ZNF808, Zinc finger protein 808, Homo sapiens

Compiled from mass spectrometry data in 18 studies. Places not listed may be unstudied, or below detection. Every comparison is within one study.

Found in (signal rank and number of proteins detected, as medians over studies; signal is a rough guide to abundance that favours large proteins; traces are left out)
- Merkel cell carcinoma xenograft tumor (Homo sapiens with Mus musculus)	no. 1300 of 11000 (1 study)
- trophectoderm-like cells	no. 2000 of 8600 (1 study)
- SEM cells	no. 2100 of 8100 (1 study)
- kidney organoids	no. 2100 of 4200 (1 study)
- RCC4 cells	no. 3100 of 6300 (1 study)
- KM12L4a cells	no. 3000 of 5600 (1 study)
- mesenchymal stem cells	no. 4200 of 7500 (1 study)
- CD34+ hematopoietic stem/progenitor cells	no. 4300 of 7000 (1 study)
- hESC-derived organoids	no. 4500 of 7200 (1 study)
- D283 Med cells	no. 5300 of 9600 (1 study)
- IMR-90 cells	no. 5200 of 8500 (1 study)
- lung	no. 5400 of 8800 (1 study)

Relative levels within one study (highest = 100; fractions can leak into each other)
- MCF7 cells 100, HCC1143 cells 65, HCC1419 cells 65, CAL-51 cells 63, down to MDA-MB-157 cells 43

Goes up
- day 1 vs day 0 of neuronal differentiation, in H9 human embryonic stem cells differentiating into induced neurons by NGN2 induction: 1.3-fold (n=2)
- day 9 of differentiation vs day 0 iPSCs, in human Ff-I01 iPSCs differentiated into hepatocyte-like cells in 2D culture: 3.6-fold (n=3)
- day 11 of differentiation vs day 0 iPSCs, in human Ff-I01 iPSCs differentiated into hepatocyte-like cells in 2D culture: 2.6-fold (n=3)

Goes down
- day 4 vs day 0 of neuronal differentiation, in H9 human embryonic stem cells differentiating into induced neurons by NGN2 induction: 1.6-fold (n=2)
- day 6 vs day 0 of neuronal differentiation, in H9 human embryonic stem cells differentiating into induced neurons by NGN2 induction: 1.6-fold (n=2)
- day 8 vs day 0 of neuronal differentiation, in H9 human embryonic stem cells differentiating into induced neurons by NGN2 induction: 1.8-fold (n=2)
- day 10 vs day 0 of neuronal differentiation, in H9 human embryonic stem cells differentiating into induced neurons by NGN2 induction: 1.7-fold (n=2)
- day 12 vs day 0 of neuronal differentiation, in H9 human embryonic stem cells differentiating into induced neurons by NGN2 induction: 1.7-fold (n=2)
- IFN-γ (24 h) vs no IFN-γ, both with PTP4A1 siRNA, in human NCI-H1944 lung adenocarcinoma cells: 1.4-fold (n=3)
- DOT1L inhibitor plus EZH2 inhibitor vs DMSO, in human OCI-Ly18 diffuse large B cell lymphoma cells: 2.1-fold (n=4)
- 10 µM TBBPA vs DMSO (4 days), in in vitro differentiated human SGBS adipocytes: quantified only in DMSO 4 days (n=4)

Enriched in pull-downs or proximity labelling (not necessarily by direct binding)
- TurboID-TRIM52 pull-down vs TurboID-EGFP pull-down, both untreated, in streptavidin pull-downs of biotinylated proteins from human RKO cells expressing TurboID-TRIM52 vs streptavidin pull-downs of biotinylated proteins from human RKO cells expressing TurboID-EGFP: 3.1-fold (n=3)